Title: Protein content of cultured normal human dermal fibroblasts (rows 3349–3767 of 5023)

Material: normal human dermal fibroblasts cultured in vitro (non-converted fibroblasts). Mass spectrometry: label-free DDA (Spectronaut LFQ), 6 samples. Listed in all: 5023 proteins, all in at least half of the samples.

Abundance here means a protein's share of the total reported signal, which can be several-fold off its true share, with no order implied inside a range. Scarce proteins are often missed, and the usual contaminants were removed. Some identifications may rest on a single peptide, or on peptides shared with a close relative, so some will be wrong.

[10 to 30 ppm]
  AAMP, Angio-associated migratory cell protein [Q13685]
  ABCA1, Phospholipid-transporting ATPase ABCA1 [O95477]
  ACBD5, Acyl-CoA-binding domain-containing protein 5 [Q5T8D3]
  ACSF3, Malonate--CoA ligase ACSF3, mitochondrial [Q4G176]
  ADCY9, Adenylate cyclase type 9 [O60503]
  AGAP3, Arf-GAP with GTPase, ANK repeat and PH domain-containing protein 3 [Q96P47]
  AGTRAP, Type-1 angiotensin II receptor-associated protein [Q6RW13]
  AKAP13, A-kinase anchor protein 13 [Q12802]
  AKAP9, A-kinase anchoring protein 9 [A0A0A0MRF6]
  AKT1, RAC-alpha serine/threonine-protein kinase [P31749]
  ALDH3A1, Aldehyde dehydrogenase, dimeric NADP-preferring [P30838]
  ALG11, GDP-Man:Man(3)GlcNAc(2)-PP-Dol alpha-1,2-mannosyltransferase [Q2TAA5]
  ALG9, Alpha-1,2-mannosyltransferase ALG9 [Q9H6U8]
  ANKLE2, Ankyrin repeat and LEM domain-containing protein 2 [Q86XL3]
  ANKRD13A, Ankyrin repeat domain-containing protein 13A [Q8IZ07]
  AP1S2, AP-1 complex subunit sigma-2 [P56377]
  AP3M2, AP-3 complex subunit mu-2 [P53677]
  APIP, Methylthioribulose-1-phosphate dehydratase [Q96GX9]
  ARHGAP24, Rho GTPase-activating protein 24 [Q8N264]
  ARHGAP5, Rho GTPase-activating protein 5 [Q13017]
  ARHGEF40, Rho guanine nucleotide exchange factor 40 [Q8TER5]
  ARL6IP4, ADP-ribosylation factor-like protein 6-interacting protein 4 [Q66PJ3]
  ASCC1, Activating signal cointegrator 1 complex subunit 1 [Q8N9N2]
  ATG16L1, Autophagy-related protein 16-1 [Q676U5]
  ATP6V0C, V-type proton ATPase 16 kDa proteolipid subunit c [P27449]
  ATRAID, All-trans retinoic acid-induced differentiation factor [Q6UW56]
  B4GAT1, Beta-1,4-glucuronyltransferase 1 [O43505]
  BABAM1, BRISC and BRCA1-A complex member 1 [Q9NWV8]
  BCAR1, Breast cancer anti-estrogen resistance protein 1 [P56945]
  BCL10, B-cell lymphoma/leukemia 10 [O95999]
  BECN1, Beclin-1 [Q14457]
  BET1, BET1 homolog [O15155]
  BGN, Biglycan [P21810]
  BICC1, Protein bicaudal C homolog 1 [Q9H694]
  BLOC1S1, Biogenesis of lysosome-related organelles complex 1 subunit 1 [P78537]
  BLOC1S5, Biogenesis of lysosome-related organelles complex 1 subunit 5 [Q8TDH9]
  BSDC1, BSD domain-containing protein 1 [Q9NW68]
  BYSL, Bystin [Q13895]
  C19orf25, UPF0449 protein C19orf25 [Q9UFG5]
  C8orf33, UPF0488 protein C8orf33 [Q9H7E9]
  CA5B, Carbonic anhydrase 5B, mitochondrial [Q9Y2D0]
  CACHD1, VWFA and cache domain-containing protein 1 [Q5VU97]
  CALB2, Calretinin [P22676]
  CARD19, Caspase recruitment domain-containing protein 19 [Q96LW7]
  CASP1, Caspase-1 [P29466]
  CCDC88A, Girdin [Q3V6T2]
  CCDC91, Coiled-coil domain-containing protein 91 [Q7Z6B0]
  CDK6, Cyclin-dependent kinase 6 [Q00534]
  CDKN2A, Cyclin-dependent kinase inhibitor 2A [P42771]
  CDS2, Phosphatidate cytidylyltransferase 2 [O95674]
  CEBPB, CCAAT/enhancer-binding protein beta [P17676]
  CELF1, CUGBP Elav-like family member 1 [Q92879]
  CFAP20, Cilia- and flagella-associated protein 20 [Q9Y6A4]
  CFAP36, Cilia- and flagella-associated protein 36 [Q96G28]
  CHMP1B, Charged multivesicular body protein 1b [Q7LBR1]
  CHMP7, Charged multivesicular body protein 7 [Q8WUX9]
  CISD1, CDGSH iron-sulfur domain-containing protein 1 [Q9NZ45]
  CLGN, Calmegin [O14967]
  CLNS1A, Methylosome subunit pICln [P54105]
  CLPTM1L, Lipid scramblase CLPTM1L [Q96KA5]
  CNOT2, CCR4-NOT transcription complex subunit 2 [Q9NZN8]
  CNOT9, CCR4-NOT transcription complex subunit 9 [Q92600]
  CNST, Consortin [Q6PJW8]
  COPS7B, COP9 signalosome complex subunit 7b [Q9H9Q2]
  COX19, Cytochrome c oxidase assembly protein COX19 [Q49B96]
  COX20, Cytochrome c oxidase assembly protein COX20, mitochondrial [Q5RI15]
  CPSF1, Cleavage and polyadenylation specificity factor subunit 1 [Q10570]
  CRIM1, Cysteine-rich motor neuron 1 protein [Q9NZV1]
  CRISPLD2, Cysteine-rich secretory protein LCCL domain-containing 2 [Q9H0B8]
  CRLF3, Cytokine receptor-like factor 3 [Q8IUI8]
  CSTF1, Cleavage stimulation factor subunit 1 [Q05048]
  CSTF3, Cleavage stimulation factor subunit 3 [Q12996]
  CTNNBL1, Beta-catenin-like protein 1 [Q8WYA6]
  CXCL12, Stromal cell-derived factor 1 [P48061]
  CYLD, Ubiquitin carboxyl-terminal hydrolase CYLD [Q9NQC7]
  DAP, Death-associated protein 1 [P51397]
  DCUN1D1, DCN1-like protein 1 [Q96GG9]
  DHRS1, Dehydrogenase/reductase SDR family member 1 [Q96LJ7]
  DHTKD1, 2-oxoadipate dehydrogenase complex component E1 [Q96HY7]
  DHX29, ATP-dependent RNA helicase DHX29 [Q7Z478]
  DHX30, ATP-dependent RNA helicase DHX30 [Q7L2E3]
  DIP2A, Disco-interacting protein 2 homolog A [Q14689]
  DLGAP4, Disks large-associated protein 4 [Q9Y2H0]
  DMAC2L, ATP synthase subunit s, mitochondrial [Q99766]
  DNAJB6, DnaJ homolog subfamily B member 6 [O75190]
  DNAJC19, Mitochondrial import inner membrane translocase subunit TIM14 [Q96DA6]
  DNAJC9, DnaJ homolog subfamily C member 9 [Q8WXX5]
  DNMBP, Dynamin-binding protein [Q6XZF7]
  DOCK10, Dedicator of cytokinesis protein 10 [Q96BY6]
  DOCK5, Dedicator of cytokinesis protein 5 [Q9H7D0]
  DPYSL4, Dihydropyrimidinase-related protein 4 [O14531]
  EDEM3, ER degradation-enhancing alpha-mannosidase-like protein 3 [Q9BZQ6]
  EDIL3, EGF-like repeat and discoidin I-like domain-containing protein 3 [O43854]
  EHHADH, Peroxisomal bifunctional enzyme [Q08426]
  EIPR1, EARP and GARP complex-interacting protein 1 [Q53HC9]
  EMILIN2, EMILIN-2 [Q9BXX0]
  EOGT, EGF domain-specific O-linked N-acetylglucosamine transferase [Q5NDL2]
  EPHB4, Ephrin type-B receptor 4 [P54760]
  ERBIN, Erbin [Q96RT1]
  ERO1B, ERO1-like protein beta [Q86YB8]
  EXOSC7, Exosome complex component RRP42 [Q15024]
  FADS3, Fatty acid desaturase 3 [Q9Y5Q0]
  FAM177A1, Protein FAM177A1 [Q8N128]
  FAM91A1, Protein FAM91A1 [Q658Y4]
  FAM98B, Protein FAM98B [Q52LJ0]
  FAT1, Protocadherin Fat 1 [Q14517]
  FBXO7, F-box only protein 7 [Q9Y3I1]
  FCGRT, IgG receptor FcRn large subunit p51 [P55899]
  FN3K, Fructosamine-3-kinase [Q9H479]
  FOXK1, Forkhead box protein K1 [P85037]
  FUCA2, Plasma alpha-L-fucosidase [Q9BTY2]
  GALK2, N-acetylgalactosamine kinase [Q01415]
  GBP2, Guanylate-binding protein 2 [P32456]
  GCC1, GRIP and coiled-coil domain-containing protein 1 [Q96CN9]
  GDF15, Growth/differentiation factor 15 [Q99988]
  GEMIN2, Gem-associated protein 2 [O14893]
  GEMIN4, Gem-associated protein 4 [P57678]
  GGA3, ADP-ribosylation factor-binding protein GGA3 [Q9NZ52]
  GLA, Alpha-galactosidase A [P06280]
  GLT8D1, Glycosyltransferase 8 domain-containing protein 1 [Q68CQ7]
  GLT8D2, Glycosyltransferase 8 domain-containing protein 2 [Q9H1C3]
  GNB4, Guanine nucleotide-binding protein subunit beta-4 [Q9HAV0]
  GNPAT, Dihydroxyacetone phosphate acyltransferase [O15228]
  GNPDA2, Glucosamine-6-phosphate deaminase 2 [Q8TDQ7]
  GOLM1, Golgi membrane protein 1 [Q8NBJ4]
  GTF2I, General transcription factor II-I [P78347]
  GTPBP6, Putative GTP-binding protein 6 [O43824]
  HACD2, Very-long-chain (3R)-3-hydroxyacyl-CoA dehydratase 2 [Q6Y1H2]
  HARS2, Histidine--tRNA ligase, mitochondrial [P49590]
  HBS1L, HBS1-like protein [Q9Y450]
  HCFC1, Host cell factor 1 [P51610]
  HDHD3, Haloacid dehalogenase-like hydrolase domain-containing protein 3 [Q9BSH5]
  HEATR1, HEAT repeat-containing protein 1 [Q9H583]
  HEXIM1, Protein HEXIM1 [O94992]
  HGH1, Protein HGH1 homolog [Q9BTY7]
  HGSNAT, Heparan-alpha-glucosaminide N-acetyltransferase [Q68CP4]
  HIF1AN, Hypoxia-inducible factor 1-alpha inhibitor [Q9NWT6]
  HINT2, Adenosine 5'-monophosphoramidase HINT2 [Q9BX68]
  HLA-E, HLA class I histocompatibility antigen, alpha chain E [P13747]
  HMBS, Porphobilinogen deaminase [P08397]
  HMGN1, Non-histone chromosomal protein HMG-14 [P05114]
  HNMT, Histamine N-methyltransferase [P50135]
  HNRNPLL, Heterogeneous nuclear ribonucleoprotein L-like [Q8WVV9]
  HPS6, BLOC-2 complex member HPS6 [Q86YV9]
  HTT, Huntingtin [P42858]
  HYCC1, Hyccin [Q9BYI3]
  IFIT3, Interferon-induced protein with tetratricopeptide repeats 3 [O14879]
  IFT25, Intraflagellar transport protein 25 homolog [Q9Y547]
  IK, Protein Red [Q13123]
  IL16, Pro-interleukin-16 [Q14005]
  IMPACT, Protein IMPACT [Q9P2X3]
  IQSEC1, IQ motif and SEC7 domain-containing protein 1 [Q6DN90]
  IRF9, Interferon regulatory factor 9 [Q00978]
  ITCH, E3 ubiquitin-protein ligase Itchy homolog [Q96J02]
  ITGA8, Integrin alpha-8 [P53708]
  ITM2C, Integral membrane protein 2C [Q9NQX7]
  ITPRID2, Protein ITPRID2 [P28290]
  JCAD, Junctional cadherin 5-associated protein [Q9P266]
  JUND, Transcription factor JunD [P17535]
  KANK1, KN motif and ankyrin repeat domains 1 [A0A8I5KP85]
  KIF13A, Kinesin-like protein KIF13A [Q9H1H9]
  KIF1C, Kinesin-like protein KIF1C [O43896]
  KIF3B, Kinesin-like protein KIF3B [O15066]
  KLC2, Kinesin light chain 2 [Q9H0B6]
  KLC4, Kinesin light chain 4 [Q9NSK0]
  KPNA2, Importin subunit alpha-1 [P52292]
  KRAS, KRAS proto-oncogene, GTPase [A0A8I5KQ21]
  LAMB2, Laminin subunit beta-2 [P55268]
  LARP4, La-related protein 4 [Q71RC2]
  LARP7, La-related protein 7 [Q4G0J3]
  LEMD3, Inner nuclear membrane protein Man1 [Q9Y2U8]
  LHPP, Phospholysine phosphohistidine inorganic pyrophosphate phosphatase [Q9H008]
  LIPA, Lysosomal acid lipase/cholesteryl ester hydrolase [P38571]
  LMOD1, Leiomodin-1 [P29536]
  LSM14A, Protein LSM14 homolog A [Q8ND56]
  LSM2, U6 snRNA-associated Sm-like protein LSm2 [Q9Y333]
  LYSMD2, LysM and putative peptidoglycan-binding domain-containing protein 2 [Q8IV50]
  M6PR, Cation-dependent mannose-6-phosphate receptor [P20645]
  MACROH2A2, Core histone macro-H2A.2 [Q9P0M6]
  MAGED1, Melanoma-associated antigen D1 [Q9Y5V3]
  MAN1A2, Mannosyl-oligosaccharide 1,2-alpha-mannosidase IB [O60476]
  MAN2B2, Epididymis-specific alpha-mannosidase [Q9Y2E5]
  MAOA, Amine oxidase [flavin-containing] A [P21397]
  MAPK9, Mitogen-activated protein kinase 9 [P45984]
  MASP1, Mannan-binding lectin serine protease 1 [P48740]
  MBLAC2, Acyl-coenzyme A thioesterase MBLAC2 [Q68D91]
  MCEE, Methylmalonyl-CoA epimerase, mitochondrial [Q96PE7]
  MCM2, DNA replication licensing factor MCM2 [P49736]
  MCM3, DNA replication licensing factor MCM3 [P25205]
  MFAP1, Microfibrillar-associated protein 1 [P55081]
  MFSD10, Major facilitator superfamily domain-containing protein 10 [Q14728]
  MICAL2, [F-actin]-monooxygenase MICAL2 [O94851]
  MICU2, Calcium uptake protein 2, mitochondrial [Q8IYU8]
  MINK1, Misshapen-like kinase 1 [Q8N4C8]
  MIPEP, Mitochondrial intermediate peptidase [Q99797]
  MIX23, Protein MIX23 [Q4VC31]
  MKRN2, E3 ubiquitin-protein ligase makorin-2 [Q9H000]
  MOB3A, MOB kinase activator 3A [Q96BX8]
  MOB4, MOB-like protein phocein [Q9Y3A3]
  MOCS3, Adenylyltransferase and sulfurtransferase MOCS3 [O95396]
  MON2, Protein MON2 homolog [Q7Z3U7]
  MPC2, Mitochondrial pyruvate carrier 2 [O95563]
  MRPL13, Large ribosomal subunit protein uL13m [Q9BYD1]
  MRPL14, Large ribosomal subunit protein uL14m [Q6P1L8]
  MRPL17, Large ribosomal subunit protein bL17m [Q9NRX2]
  MRPL18, Large ribosomal subunit protein uL18m [Q9H0U6]
  MRPL19, Large ribosomal subunit protein bL19m [P49406]
  MRPL2, Large ribosomal subunit protein uL2m [Q5T653]
  MRPL27, Large ribosomal subunit protein bL27m [Q9P0M9]
  MRPL41, Large ribosomal subunit protein mL41 [Q8IXM3]
  MRPL48, Large ribosomal subunit protein mL48 [Q96GC5]
  MRPL50, Large ribosomal subunit protein mL50 [Q8N5N7]
  MRPL53, Large ribosomal subunit protein mL53 [Q96EL3]
  MRPL54, Large ribosomal subunit protein mL54 [Q6P161]
  MRPL57, Large ribosomal subunit protein mL63 [Q9BQC6]
  MRPS14, Small ribosomal subunit protein uS14m [O60783]
  MRPS27, Small ribosomal subunit protein mS27 [Q92552]
  MRPS30, Large ribosomal subunit protein mL65 [Q9NP92]
  MRPS6, Small ribosomal subunit protein bS6m [P82932]
  MRRF, Ribosome-recycling factor, mitochondrial [Q96E11]
  MSMO1, Methylsterol monooxygenase 1 [Q15800]
  MSRB3, Methionine-R-sulfoxide reductase B3 [Q8IXL7]
  MTHFD2, Bifunctional methylenetetrahydrofolate dehydrogenase/cyclohydrolase, mitochondrial [P13995]
  MTMR9, Myotubularin-related protein 9 [Q96QG7]
  MYCBP2, E3 ubiquitin-protein ligase MYCBP2 [O75592]
  NAA38, N-alpha-acetyltransferase 38, NatC auxiliary subunit [Q9BRA0]
  NAB2, NGFI-A-binding protein 2 [Q15742]
  NAT10, RNA cytidine acetyltransferase [Q9H0A0]
  NCAPG, Condensin complex subunit 3 [Q9BPX3]
  NCDN, Neurochondrin [Q9UBB6]
  NDUFA3, NADH dehydrogenase [ubiquinone] 1 alpha subcomplex subunit 3 [O95167]
  NDUFB11, NADH dehydrogenase [ubiquinone] 1 beta subcomplex subunit 11, mitochondrial [Q9NX14]
  NDUFB7, NADH dehydrogenase [ubiquinone] 1 beta subcomplex subunit 7 [P17568]
  NDUFS8, NADH dehydrogenase [ubiquinone] iron-sulfur protein 8, mitochondrial [O00217]
  NFIX, Nuclear factor 1 X-type [Q14938]
  NFKBIB, NF-kappa-B inhibitor beta [Q15653]
  NHLRC3, NHL repeat-containing protein 3 [Q5JS37]
  NHP2, H/ACA ribonucleoprotein complex subunit 2 [Q9NX24]
  NME4, Nucleoside diphosphate kinase, mitochondrial [O00746]
  NMI, N-myc-interactor [Q13287]
  NMT2, Glycylpeptide N-tetradecanoyltransferase 2 [O60551]
  NOB1, RNA-binding protein NOB1 [Q9ULX3]
  NOL6, Nucleolar protein 6 [Q9H6R4]
  NOLC1, Nucleolar and coiled-body phosphoprotein 1 [Q14978]
  NOP16, Nucleolar protein 16 [Q9Y3C1]
  NRBP2, Nuclear receptor-binding protein 2 [Q9NSY0]
  NUDT15, Nucleotide triphosphate diphosphatase NUDT15 [Q9NV35]
  NUFIP2, FMR1-interacting protein NUFIP2 [Q7Z417]
  NUMBL, Numb-like protein [Q9Y6R0]
  NUP43, Nucleoporin Nup43 [Q8NFH3]
  NUP85, Nuclear pore complex protein Nup85 [Q9BW27]
  OPA3, Optic atrophy 3 protein [Q9H6K4]
  OSBPL9, Oxysterol-binding protein-related protein 9 [Q96SU4]
  OSTM1, Osteopetrosis-associated transmembrane protein 1 [Q86WC4]
  PALS1, Protein PALS1 [Q8N3R9]
  PCDH18, Protocadherin-18 [Q9HCL0]
  PCM1, Pericentriolar material 1 [A0A4W8VX11]
  PGGT1B, Geranylgeranyl transferase type-1 subunit beta [P53609]
  PIK3R1, Phosphatidylinositol 3-kinase regulatory subunit alpha [P27986]
  PLA2G4A, Cytosolic phospholipase A2 [P47712]
  PLCB3, 1-phosphatidylinositol 4,5-bisphosphate phosphodiesterase beta-3 [Q01970]
  PLGRKT, Plasminogen receptor (KT) [Q9HBL7]
  PNPLA8, Calcium-independent phospholipase A2-gamma [Q9NP80]
  POGLUT2, Protein O-glucosyltransferase 2 [Q6UW63]
  POLR2H, DNA-directed RNA polymerases I, II, and III subunit RPABC3 [P52434]
  PPFIA1, Liprin-alpha-1 [Q13136]
  PPP1R21, Protein phosphatase 1 regulatory subunit 21 [Q6ZMI0]
  PPP2CB, Serine/threonine-protein phosphatase 2A catalytic subunit beta isoform [P62714]
  PPP6R3, Serine/threonine-protein phosphatase 6 regulatory subunit 3 [Q5H9R7]
  PRPF4, U4/U6 small nuclear ribonucleoprotein Prp4 [O43172]
  PRPSAP2, Phosphoribosyl pyrophosphate synthase-associated protein 2 [O60256]
  PSD3, PH and SEC7 domain-containing protein 3 [Q9NYI0]
  PSMB9, Proteasome subunit beta type-9 [P28065]
  PSME4, Proteasome activator complex subunit 4 [Q14997]
  PSMG1, Proteasome assembly chaperone 1 [O95456]
  PSMG2, Proteasome assembly chaperone 2 [Q969U7]
  PTPN14, Tyrosine-protein phosphatase non-receptor type 14 [Q15678]
  PTPRG, Receptor-type tyrosine-protein phosphatase gamma [P23470]
  PTRH2, Peptidyl-tRNA hydrolase 2, mitochondrial [Q9Y3E5]
  PUM2, Pumilio homolog 2 [Q8TB72]
  PUM3, Pumilio homolog 3 [Q15397]
  PYCARD, Apoptosis-associated speck-like protein containing a CARD [Q9ULZ3]
  PYCR3, Pyrroline-5-carboxylate reductase 3 [Q53H96]
  PYM1, Partner of Y14 and mago [Q9BRP8]
  RAB12, Ras-related protein Rab-12 [Q6IQ22]
  RAB22A, Ras-related protein Rab-22A [Q9UL26]
  RAB27A, Ras-related protein Rab-27A [P51159]
  RAB3IL1, Guanine nucleotide exchange factor for Rab-3A [Q8TBN0]
  RAB4A, Ras-related protein Rab-4A [P20338]
  RAD21, Double-strand-break repair protein rad21 homolog [O60216]
  RANBP3, Ran-binding protein 3 [Q9H6Z4]
  RAP1A, Ras-related protein Rap-1A [P62834]
  RAPGEF2, Rap guanine nucleotide exchange factor 2 [A0A2R8Y661]
  RASA3, Ras GTPase-activating protein 3 [Q14644]
  RBCK1, RanBP-type and C3HC4-type zinc finger-containing protein 1 [Q9BYM8]
  RBM26, RNA-binding protein 26 [Q5T8P6]
  RDH14, Retinol dehydrogenase 14 [Q9HBH5]
  RETREG3, Reticulophagy regulator 3 [Q86VR2]
  RGS10, Regulator of G-protein signaling 10 [O43665]
  RHOT1, Mitochondrial Rho GTPase 1 [Q8IXI2]
  RHOT2, Mitochondrial Rho GTPase 2 [Q8IXI1]
  RILPL1, RILP-like protein 1 [Q5EBL4]
  RIN1, Ras and Rab interactor 1 [Q13671]
  RINT1, RAD50-interacting protein 1 [Q6NUQ1]
  RIPK3, Receptor-interacting serine/threonine-protein kinase 3 [Q9Y572]
  RMDN2, Regulator of microtubule dynamics protein 2 [Q96LZ7]
  RNF11, RING finger protein 11 [Q9Y3C5]
  RNF31, E3 ubiquitin-protein ligase RNF31 [Q96EP0]
  RNPS1, RNA-binding protein with serine-rich domain 1 [Q15287]
  RPRD1B, Regulation of nuclear pre-mRNA domain-containing protein 1B [Q9NQG5]
  RRP1, Ribosomal RNA processing protein 1 homolog A [P56182]
  RTF1, RNA polymerase-associated protein RTF1 homolog [Q92541]
  RTL8C, Retrotransposon Gag-like protein 8C [A6ZKI3]
  RUFY2, RUN and FYVE domain-containing protein 2 [Q8WXA3]
  S100A9, Protein S100-A9 [P06702]
  SACS, Sacsin [Q9NZJ4]
  SAFB2, Scaffold attachment factor B2 [Q14151]
  SCARF2, Scavenger receptor class F member 2 [Q96GP6]
  SDK2, Protein sidekick-2 [Q58EX2]
  SEC14L2, SEC14-like protein 2 [O76054]
  SEH1L, Nucleoporin SEH1 [Q96EE3]
  SELENOS, Selenoprotein S [Q9BQE4]
  SEPHS2, Selenide, water dikinase 2 [Q99611]
  SERF2, Small EDRK-rich factor 2 [P84101]
  SERINC3, Serine incorporator 3 [Q13530]
  SETD3, Actin-histidine N-methyltransferase [Q86TU7]
  SF3B5, Splicing factor 3B subunit 5 [Q9BWJ5]
  SH3BP4, SH3 domain-binding protein 4 [Q9P0V3]
  SLC15A4, Solute carrier family 15 member 4 [Q8N697]
  SLC2A3, Solute carrier family 2, facilitated glucose transporter member 3 [P11169]
  SLC4A7, Sodium bicarbonate cotransporter 3 [Q9Y6M7]
  SLC9B2, Sodium/hydrogen exchanger 9B2 [Q86UD5]
  SMARCE1, SWI/SNF-related matrix-associated actin-dependent regulator of chromatin subfamily E member 1 [Q969G3]
  SNAPIN, SNARE-associated protein Snapin [O95295]
  SNCA, Alpha-synuclein [P37840]
  SNRPE, Small nuclear ribonucleoprotein E [P62304]
  SNX4, Sorting nexin-4 [O95219]
  SPON2, Spondin-2 [Q9BUD6]
  SRP19, Signal recognition particle 19 kDa protein [P09132]
  SSH3, Protein phosphatase Slingshot homolog 3 [Q8TE77]
  STAG2, Cohesin subunit SA-2 [Q8N3U4]
  STK3, Serine/threonine-protein kinase 3 [Q13188]
  STS, Steryl-sulfatase [P08842]
  STXBP5, Syntaxin-binding protein 5 [Q5T5C0]
  STXBP6, Syntaxin-binding protein 6 [Q8NFX7]
  SUPT5H, Transcription elongation factor SPT5 [O00267]
  SYMPK, Symplekin [Q92797]
  TACO1, Translational activator of cytochrome c oxidase 1 [Q9BSH4]
  TANGO2, Transport and Golgi organization protein 2 homolog [Q6ICL3]
  TAP1, Antigen peptide transporter 1 [Q03518]
  TARS2, Threonine--tRNA ligase, mitochondrial [Q9BW92]
  TBC1D22A, TBC1 domain family member 22A [Q8WUA7]
  TBC1D4, TBC1 domain family member 4 [O60343]
  TBCC, Tubulin-specific chaperone C [Q15814]
  TBCK, TBC domain-containing protein kinase-like protein [Q8TEA7]
  TGFB1, Transforming growth factor beta-1 proprotein [P01137]
  THOC2, THO complex subunit 2 [Q8NI27]
  THOC5, THO complex subunit 5 [Q13769]
  THYN1, Thymocyte nuclear protein 1 [Q9P016]
  TIMM10, Mitochondrial import inner membrane translocase subunit Tim10 [P62072]
  TIMM50, Mitochondrial import inner membrane translocase subunit TIM50 [Q3ZCQ8]
  TIMP3, Metalloproteinase inhibitor 3 [P35625]
  TKFC, Triokinase/FMN cyclase [Q3LXA3]
  TMEM165, Putative divalent cation/proton antiporter TMEM165 [Q9HC07]
  TMEM167A, Protein kish-A [Q8TBQ9]
  TMEM201, Transmembrane protein 201 [Q5SNT2]
  TMEM230, Transmembrane protein 230 [Q96A57]
  TMEM245, Transmembrane protein 245 [Q9H330]
  TMEM263, Transmembrane protein 263 [Q8WUH6]
  TMEM9, Proton-transporting V-type ATPase complex assembly regulator TMEM9 [Q9P0T7]
  TMF1, TATA element modulatory factor [P82094]
  TMOD1, Tropomodulin-1 [P28289]
  TMT1A, Thiol S-methyltransferase TMT1A [Q9H8H3]
  TNS2, Tensin-2 [Q63HR2]
  TOX4, TOX high mobility group box family member 4 [O94842]
  TPST2, Protein-tyrosine sulfotransferase 2 [O60704]
  TRAF2, TNF receptor-associated factor 2 [Q12933]
  TRAM2, Translocating chain-associated membrane protein 2 [Q15035]
  TRAPPC1, Trafficking protein particle complex subunit 1 [Q9Y5R8]
  TRAPPC12, Trafficking protein particle complex subunit 12 [Q8WVT3]
  TRAPPC4, Trafficking protein particle complex subunit 4 [Q9Y296]
  TRIM2, RING-type E3 ubiquitin transferase [A0A0J9YX34]
  TRIM26, Tripartite motif-containing protein 26 [Q12899]
  TRIM32, E3 ubiquitin-protein ligase TRIM32 [Q13049]
  TRIM4, E3 ubiquitin-protein ligase TRIM4 [Q9C037]
  TRIO, Triple functional domain protein [O75962]
  TRIP13, Pachytene checkpoint protein 2 homolog [Q15645]
  TRIR, Telomerase RNA component interacting RNase [Q9BQ61]
  TSC22D2, TSC22 domain family protein 2 [O75157]
  TTC38, Tetratricopeptide repeat protein 38 [Q5R3I4]
  TUBGCP3, Gamma-tubulin complex component 3 [Q96CW5]
  TXNL4A, Thioredoxin-like protein 4A [P83876]
  UBE2E1/UBE2E3/UBE2E2, Ubiquitin-conjugating enzyme E2 E1 [P51965]
  UBE2G1, Ubiquitin-conjugating enzyme E2 G1 [P62253]
  UBE2V2, Ubiquitin-conjugating enzyme E2 variant 2 [Q15819]
  UBL7, Ubiquitin-like protein 7 [Q96S82]
  UBXN7, UBX domain-containing protein 7 [O94888]
  UNC13B, Unc-13 homolog B [A0A1B0GUS7]
  USP39, Ubiquitin carboxyl-terminal hydrolase 39 [Q53GS9]
  UTP15, U3 small nucleolar RNA-associated protein 15 homolog [Q8TED0]
  VCPIP1, Deubiquitinating protein VCPIP1 [Q96JH7]
  VMP1, Vacuole membrane protein 1 [Q96GC9]
  VPS25, Vacuolar protein-sorting-associated protein 25 [Q9BRG1]
  VPS39, Vam6/Vps39-like protein [Q96JC1]
  WDR48, WD repeat-containing protein 48 [Q8TAF3]
  WDR6, tRNA (34-2'-O)-methyltransferase regulator WDR6 [Q9NNW5]
  WIPI2, WD repeat domain phosphoinositide-interacting protein 2 [Q9Y4P8]
  WTAP, Pre-mRNA-splicing regulator WTAP [Q15007]
  XAB2, Pre-mRNA-splicing factor SYF1 [Q9HCS7]
  XPO5, Exportin-5 [Q9HAV4]
  YIF1B, Protein YIF1B [Q5BJH7]
  YIPF4, Protein YIPF4 [Q9BSR8]
  YME1L1, ATP-dependent zinc metalloprotease YME1L1 [Q96TA2]
  ZDHHC20, Palmitoyltransferase ZDHHC20 [Q5W0Z9]
  ZFP36L1, mRNA decay activator protein ZFP36L1 [Q07352]
  ZFP36L2, mRNA decay activator protein ZFP36L2 [P47974]
  ZFPL1, Zinc finger protein-like 1 [O95159]
  ZFYVE16, Zinc finger FYVE domain-containing protein 16 [Q7Z3T8]
  ZNRD2, Protein ZNRD2 [O60232]